Title: Homo sapiens ILKAP Integrin-linked kinase-associated serine/threonine phosphatase 2C (entries 1 to 244 of 732)

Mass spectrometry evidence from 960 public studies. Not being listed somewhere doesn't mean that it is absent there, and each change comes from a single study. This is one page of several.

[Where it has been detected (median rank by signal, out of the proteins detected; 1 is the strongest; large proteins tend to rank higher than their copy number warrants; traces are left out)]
- patient-derived tumoroids: no. 610 of 6600 (1 study)
- brain organoids (Homo sapiens with Oropouche virus): no. 590 of 5200 (1 study)
- U1 cells (Homo sapiens with Human immunodeficiency virus 1): no. 680 of 6400 (1 study)
- embryoid bodies: no. 740 of 7200 (1 study)
- QBI-293 cells: no. 850 of 7000 (1 study)
- VL-17A cells: no. 870 of 6100 (1 study)
- OCI cells: no. 600 of 2900 (1 study)
- KM12L4a cells: no. 840 of 5600 (1 study)
- CHP-212 cells: no. 510 of 1900 (1 study)
- MD55A3 cells: no. 1000 of 7700 (1 study)
- lymphoma cell lines: no. 1200 of 9100 (1 study)
- COR-L24 cells: no. 1100 of 8500 (1 study)
- medulloblastoma tumor: no. 1100 of 8300 (1 study)
- HCT-15 cells: no. 980 of 5900 (2 studies, 530 to 1400)
- VCaP cells: no. 1000 of 6300 (2 studies, 970 to 1100)
- CHME3 cells: no. 820 of 3800 (1 study)
- LM2 cells: no. 1100 of 7400 (1 study)
- MFM223 and MDA-MB-231 cells: no. 1100 of 6900 (1 study)
- JeKo-1 cells: no. 1000 of 5500 (1 study)
- naive T cells: no. 1000 of 5400 (1 study)
- LNCaP AI cells: no. 1100 of 6700 (1 study)
- T2 cells: no. 950 of 4700 (1 study)
- neurons: no. 1100 of 5800 (1 study)
- WaGa cells (Homo sapiens with Merkel cell polyomavirus): no. 910 of 4200 (1 study)
- SK-MEL-28 cells: no. 1200 of 7000 (2 studies)
- cortical plate: no. 720 of 2600 (1 study)
- double-positive cells: no. 1100 of 5800 (1 study)
- NCI-H23 cells: no. 1100 of 6100 (2 studies, 900 to 1400)
- 293T cells (Homo sapiens with Severe acute respiratory syndrome coronavirus 2): no. 1300 of 7600 (1 study)
- LX-2 cells: no. 1300 of 7300 (2 studies, 1200 to 1400)
- hESC-derived organoids: no. 1200 of 7200 (1 study)
- U937 cells: no. 1100 of 5800 (5 studies, 820 to 1600)
- AC16 cells (Homo sapiens with Severe acute respiratory syndrome coronavirus 2): no. 980 of 4400 (1 study)
- Merkel cell carcinoma xenograft tumor (Homo sapiens with Mus musculus): no. 1500 of 11000 (1 study)
- KG-1a cells: no. 1200 of 6000 (1 study)
- EBC-1 cells: no. 1300 of 7100 (1 study)
- BLM cells: no. 1300 of 7700 (1 study)
- iPSC-derived neuronal cells: no. 1300 of 7600 (1 study)
- medulloblastoma: no. 1300 of 7700 (2 studies, 1100 to 1600)
- MM6 cells: no. 1200 of 5900 (1 study)
- CD34+ hematopoietic stem/progenitor cells: no. 1300 of 7000 (1 study)
- iPSC-derived dopaminergic neurons: no. 1400 of 8800 (1 study)
- SCC61 cells: no. 890 of 3300 (1 study)
- SIG-M5 cells: no. 1200 of 5800 (1 study)
- BEAS-2B cells: no. 1100 of 5100 (2 studies, 960 to 1300)
- MKL-1 cells (Homo sapiens with Merkel cell polyomavirus): no. 980 of 3900 (1 study)
- ventricular zone: no. 800 of 2600 (1 study)
- SK-MEL-147 cells: no. 1400 of 8000 (1 study)
- fibroblasts (Homo sapiens with Human betaherpesvirus 5): no. 1300 of 6900 (1 study)
- T-ALL cells: no. 1400 of 7500 (1 study)
- OV81.2 cells: no. 1400 of 7200 (1 study)
- CD4+ T cells: no. 1400 of 7700 (3 studies, 610 to 4100)
- HUVEC-CS cells: no. 1200 of 5900 (1 study)
- RS4;11 cells: no. 1200 of 5800 (1 study)
- DAOY cells: no. 1300 of 5900 (2 studies, 1000 to 1500)
- Mono-Mac-6 cells: no. 1300 of 6000 (1 study)
- memory T cells: no. 1200 of 5500 (1 study)
- 1321N1 cells: no. 1700 of 11000 (1 study)
- HEL92.1.7 cells: no. 1300 of 5800 (1 study)
- colon organoids: no. 1400 of 7500 (1 study)
- Jurkat cells: no. 1300 of 5900 (18 studies, middle half 830 to 1500)
- CD8+ T cells: no. 920 of 2900 (1 study)
- HL-60 cells: no. 1300 of 5500 (4 studies, 680 to 2000)
- EOL-1 cells: no. 1300 of 5900 (1 study)
- SD-1 cells: no. 1300 of 5700 (1 study)
- SKM-1 cells: no. 1300 of 6000 (1 study)
- Huh7 cells (Homo sapiens with Severe acute respiratory syndrome coronavirus 2): no. 1300 of 5900 (2 studies, 850 to 1800)
- RD cells: no. 1500 of 7700 (2 studies, 1400 to 1700)
- H1299 cells: no. 1500 of 7300 (3 studies, 1100 to 1700)
- RC-K8 cells: no. 1500 of 7800 (1 study)
- SNU-C5 cells: no. 1600 of 8000 (1 study)
- UT-7 cells: no. 1300 of 5900 (1 study)
- telencephalic organoids: no. 1300 of 5900 (1 study)
- SNU-C5 cells (Homo sapiens with Escherichia coli): no. 1700 of 9100 (1 study)
- KG-1 cells: no. 1400 of 6000 (1 study)
- Ewing sarcoma xenograft tumors (Homo sapiens with Mus musculus): no. 1300 of 5600 (1 study)
- AGS cells: no. 1300 of 5300 (3 studies, 1100 to 2100)
- neural progenitor cells: no. 1500 of 7300 (3 studies, 1200 to 1700)
- AML cells: no. 1400 of 5800 (4 studies, 940 to 3500)
- PeTa cells: no. 1100 of 3700 (1 study)
- SK-MEL-2 cells: no. 1500 of 6600 (1 study)
- PNT1A cells: no. 1300 of 5300 (1 study)
- mobilized peripheral blood CD34+ cells: no. 1700 of 8300 (1 study)
- leukemic stem/progenitor cells: no. 1600 of 7800 (1 study)
- OCI-AML2 cells: no. 1300 of 5200 (2 studies, 1100 to 1600)
- MNT-1 cells: no. 1400 of 5800 (2 studies, 1200 to 1600)
- SET-2 cells: no. 1400 of 5900 (1 study)
- 293T cells: no. 1400 of 5400 (2 studies, 1300 to 1400)
- mammary xenograft tumor (Homo sapiens with Mus musculus): no. 1700 of 8100 (1 study)
- LS180 cells: no. 2000 of 11000 (1 study)
- KBM-7 cells: no. 1600 of 7500 (1 study)
- articular chondrocytes: no. 1600 of 7200 (1 study)
- breast: no. 1500 of 5900 (1 study)
- vertebra bone marrow: no. 1400 of 5400 (1 study)
- SaOS-2 cells: no. 1600 of 7000 (1 study)
- RKO cells: no. 1400 of 5200 (9 studies, middle half 1200 to 1700)
- pelvis bone marrow: no. 1400 of 5500 (1 study)
- glioblastoma cells: no. 1500 of 6400 (5 studies, 1200 to 2400)
- SKOV3-IP1 cells: no. 1500 of 6300 (1 study)
- OCI-Ly1 cells: no. 1700 of 7900 (1 study)
- skin tumor: no. 1600 of 6500 (1 study)
- MO3.13 cells: no. 870 of 2000 (3 studies, 580 to 900)
- H9 embryonic stem cells: no. 1300 of 4600 (1 study)
- HEK293T cells: no. 1400 of 5300 (46 studies, middle half 1200 to 1900)
- Ramos cells: no. 1300 of 4500 (5 studies, 890 to 2000)
- IMR-90 cells: no. 1700 of 7500 (1 study)
- THP-1 macrophages (Homo sapiens with Vaccinia virus): no. 1700 of 7200 (1 study)
- neural stem cells: no. 1800 of 8400 (2 studies, 1700 to 1900)
- metastatic tumor: no. 900 of 2100 (1 study)
- PSN1 cells: no. 1900 of 8900 (1 study)
- chronic lymphocytic leukemia cells: no. 1200 of 3800 (3 studies, 1200 to 1600)
- HEK293 cells: no. 1500 of 5700 (50 studies, middle half 1300 to 1900)
- NB1 cells: no. 1800 of 8300 (2 studies, 1600 to 2000)
- OECM-1 cells: no. 1600 of 6700 (1 study)
- MM.1S cells: no. 1500 of 5600 (8 studies, middle half 1400 to 2200)
- PLB-985 cells: no. 1500 of 5900 (1 study)
- HaCaT cells (Homo sapiens with Human alphaherpesvirus 1): no. 1500 of 5800 (1 study)
- HCT116 cells: no. 1500 of 5400 (31 studies, middle half 1300 to 1700)
- OCI-AML5 cells: no. 1600 of 5900 (1 study)
- HLE-B3 cells: no. 1400 of 4600 (1 study)
- GSC456 glioblastoma stem cells: no. 1700 of 7000 (1 study)
- HPB-ALL cells: no. 1200 of 3200 (1 study)
- THP-1 macrophages: no. 1400 of 4800 (8 studies, middle half 1300 to 1900)
- stem cell-derived islets: no. 1400 of 4700 (1 study)
- NALM-6 cells: no. 1900 of 8100 (1 study)
- prostate cancer cells: no. 1900 of 8400 (2 studies, 1300 to 2400)
- ML-2 cells: no. 1600 of 5800 (1 study)
- induced regulatory T cells: no. 1200 of 3500 (1 study)
- HEK293A cells: no. 1400 of 4400 (1 study)
- Panc-1 cells: no. 1600 of 6200 (6 studies, 1400 to 2300)
- SUP-T1 cells: no. 1200 of 3100 (1 study)
- HAP1 cells: no. 1700 of 7000 (12 studies, middle half 1400 to 1900)
- midbrain organoids: no. 1600 of 6300 (1 study)
- T24 cells: no. 1400 of 4400 (4 studies, 1000 to 2200)
- K029A cells: no. 1700 of 6600 (1 study)
- KM12C cells: no. 1700 of 6800 (1 study)
- A549 cells (Homo sapiens with Human adenovirus C serotype 5): no. 1600 of 5600 (1 study)
- MAST109 cells: no. 2000 of 8700 (1 study)
- prostate tumor orthograft (Homo sapiens with Mus musculus): no. 1100 of 3000 (1 study)
- NCI-H1568 cells: no. 1800 of 7200 (1 study)
- Calu-3 cells (Homo sapiens with Severe acute respiratory syndrome coronavirus 2): no. 1800 of 7400 (4 studies, 1400 to 2200)
- UPMM3 cells: no. 1200 of 3200 (1 study)
- pancreatic stellate cells: no. 1400 of 4200 (1 study)
- prostate cancer organoids: no. 1800 of 7100 (1 study)
- A431 cells: no. 1900 of 7900 (3 studies, 1800 to 2000)
- SK-OV-3 cells: no. 1500 of 4800 (3 studies, 1200 to 2400)
- LOUCY cells: no. 1300 of 3600 (1 study)
- patient-derived glioblastoma cells: no. 1400 of 4100 (1 study)
- choroid plexus organoids: no. 1700 of 6300 (1 study)
- foreskin fibroblasts: no. 1500 of 4900 (2 studies, 1200 to 1800)
- thymus: no. 1200 of 3100 (1 study)
- MV4-11 cells: no. 1700 of 6300 (6 studies, 1100 to 2500)
- SNU-423 cells: no. 1700 of 6600 (1 study)
- A2780 cells: no. 1700 of 6100 (4 studies, 1000 to 2500)
- UPMM2 cells: no. 1200 of 3000 (1 study)
- epidermis: no. 1100 of 2600 (1 study)
- Mast97 cells: no. 2000 of 8700 (1 study)
- AC16 cells: no. 1700 of 6500 (2 studies, 1600 to 1900)
- NCI-H1975 cells: no. 1600 of 5500 (2 studies, 1600 to 1700)
- activated CD4+ T cells: no. 1300 of 3400 (1 study)
- LNCaP-abl cells: no. 950 of 1900 (1 study)
- THP-1 cells (Homo sapiens with Semliki Forest virus): no. 1600 of 4900 (1 study)
- KCNR cells: no. 2100 of 8700 (1 study)
- KM12 cells: no. 1600 of 5500 (2 studies, 1600 to 1700)
- RD cells (Homo sapiens with Enterovirus A71): no. 1100 of 2600 (1 study)
- RT-112 cells: no. 1100 of 2600 (2 studies, 710 to 1600)
- iPSC-derived neural cells: no. 2000 of 8300 (1 study)
- DLD-1 cells: no. 1400 of 3800 (9 studies, middle half 1200 to 1500)
- iPSC-derived astrocytes (Homo sapiens with JC polyomavirus): no. 2000 of 7600 (1 study)
- Ishikawa cells: no. 1700 of 5400 (2 studies, 1300 to 2100)
- bone marrow leukemic blasts: no. 1100 of 2200 (1 study)
- SQ20B cells: no. 1300 of 3200 (1 study)
- TEX cells: no. 1900 of 6800 (1 study)
- vertebra: no. 1700 of 5700 (1 study)
- MOLT-4 cells: no. 1700 of 5600 (2 studies, 1400 to 2100)
- AMO-1 cells: no. 1400 of 3900 (2 studies, 810 to 2100)
- 22Rv1 cells: no. 1600 of 5100 (9 studies, middle half 1100 to 2400)
- MOLM-13 cells: no. 1600 of 4800 (4 studies, 1200 to 2600)
- UPMD2 cells: no. 1300 of 3200 (1 study)
- CCRF-CEM cells: no. 1400 of 3600 (1 study)
- SEM cells: no. 2100 of 8100 (1 study)
- HT-29 cells: no. 2000 of 7500 (5 studies, 1100 to 2500)
- low-grade serous ovarian carcinoma cell lines: no. 1700 of 5500 (1 study)
- HepG2 cells: no. 1800 of 6200 (19 studies, middle half 1600 to 2200)
- THP-1 cells: no. 1600 of 4600 (18 studies, middle half 1300 to 1900)
- RH36 cells: no. 1500 of 4300 (1 study)
- peripheral blood mononuclear cells: no. 1800 of 6100 (4 studies, 1400 to 2800)
- A375 cells: no. 1800 of 6000 (12 studies, middle half 1600 to 2300)
- pelvis: no. 1700 of 5400 (1 study)
- Calu-3 cells: no. 2000 of 7400 (2 studies, 1900 to 2100)
- SK-N-BE(2)-C cells: no. 1600 of 4700 (1 study)
- PL-21 cells: no. 1800 of 5700 (1 study)
- brain endothelial cells: no. 2200 of 8500 (1 study)
- MDA-MB-468 cells: no. 1900 of 6200 (4 studies, 1500 to 3000)
- MelJuSo cells: no. 1900 of 6700 (1 study)
- KARPAS-45 cells: no. 1400 of 3400 (1 study)
- UM-UC-3 cells: no. 1500 of 4100 (2 studies, 1200 to 1900)
- colon cancer cells: no. 1900 of 6100 (1 study)
- H460 cells: no. 1700 of 4800 (2 studies, 1400 to 1900)
- NT2-D1 cells: no. 1700 of 4800 (1 study)
- NCH82 cells: no. 1200 of 2600 (1 study)
- mammary epithelial and breast cancer cell lines: no. 1600 of 4300 (1 study)
- MOLT-16 cells: no. 1400 of 3400 (1 study)
- TIG-3 cells: no. 2000 of 6700 (1 study)
- pluripotent stem cell-derived neurons: no. 1500 of 4100 (1 study)
- GP2d cells: no. 1900 of 6200 (1 study)
- iPSC-derived cardiac cells: no. 2000 of 6800 (1 study)
- H1792 cells: no. 1300 of 2900 (1 study)
- T cells: no. 1500 of 3900 (6 studies, 1100 to 2300)
- iPSC-derived retinal pigment epithelium: no. 2100 of 7600 (1 study)
- A549 cells: no. 2000 of 6700 (22 studies, middle half 1600 to 2300)
- BT-549 cells: no. 2100 of 7000 (3 studies, 1800 to 2100)
- ALL-SIL cells: no. 1400 of 3300 (1 study)
- H4 neuroglioma cells: no. 1400 of 3500 (1 study)
- SH-SY5Y cells: no. 2100 of 7500 (12 studies, middle half 1900 to 2400)
- JJN-3 cells: no. 2300 of 8400 (1 study)
- HEK293T cells (Homo sapiens with Severe acute respiratory syndrome coronavirus 2): no. 1800 of 5200 (1 study)
- ovarian clear cell carcinoma cells: no. 1900 of 6100 (1 study)
- CD4+CCR6+ T cells: no. 1800 of 5000 (1 study)
- peripheral blood leukemia cells: no. 1900 of 5600 (3 studies, 1800 to 1900)
- tumor: no. 2000 of 6200 (1 study)
- P12-ICHIKAWA cells: no. 1400 of 3300 (1 study)
- Hep3B2.1-7 cells: no. 2000 of 6600 (1 study)
- hematopoietic stem cells: no. 1500 of 3500 (1 study)
- exocrine pancreas: no. 2100 of 6700 (1 study)
- LNCaP cells: no. 2000 of 6400 (4 studies, 1000 to 2300)
- MCF7 and T47D cells: no. 2200 of 7400 (1 study)
- HMy2.C1R cells: no. 2200 of 7700 (1 study)
- DU145 cells: no. 2000 of 6200 (2 studies, 1400 to 2500)
- ACH-3P cells: no. 1300 of 2600 (1 study)
- U251 cells: no. 1900 of 5400 (3 studies, 1600 to 1900)
- HEK293 Flp-In cells: no. 2300 of 8400 (1 study)
- HEL cells: no. 1900 of 5500 (1 study)
- Flp-In 293 cells: no. 2200 of 7700 (1 study)
- A549-ACE2 cells (Homo sapiens with Severe acute respiratory syndrome coronavirus 2): no. 1900 of 5700 (3 studies, 1500 to 2700)
- HMC3 cells: no. 2300 of 8100 (2 studies, 1400 to 3200)
- aortic endothelial cells: no. 2400 of 8600 (1 study)
- AML blasts: no. 1900 of 5800 (2 studies, 1600 to 2200)
- CD34+ bone marrow cells: no. 1600 of 4100 (1 study)
- Panc 10.05 cells: no. 1900 of 5500 (1 study)
- SW1990 cells: no. 2100 of 7000 (1 study)
- SU.86.86 cells: no. 2300 of 7900 (1 study)
- Caco-2 cells: no. 1900 of 5700 (4 studies, 1700 to 2800)
- fibroblasts (Homo sapiens with human cytomegalovirus): no. 2100 of 6600 (1 study)